# LOC100739561 (Glycerophosphodiester phosphodiesterase domain containing 1) in Sus scrofa

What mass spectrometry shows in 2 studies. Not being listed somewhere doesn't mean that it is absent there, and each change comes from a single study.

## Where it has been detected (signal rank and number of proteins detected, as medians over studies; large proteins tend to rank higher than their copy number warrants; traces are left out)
• jejunum	rank 500 of 3500 (1 study)
• proximal colon	rank 610 of 3500 (1 study)
• distal colon	rank 840 of 3200 (1 study)
• ileum	rank 970 of 3300 (1 study)
• cecum	rank 1100 of 3500 (1 study)
• stomach fundus	rank 1300 of 2400 (1 study)
• pituitary gland	rank 2600 of 6400 (1 study)
• stomach pylorus	rank 2000 of 3000 (1 study)

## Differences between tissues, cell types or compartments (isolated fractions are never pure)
• jejunum vs proximal colon, in gastrointestinal mucus of adult pig: 1.3-fold higher (n=3)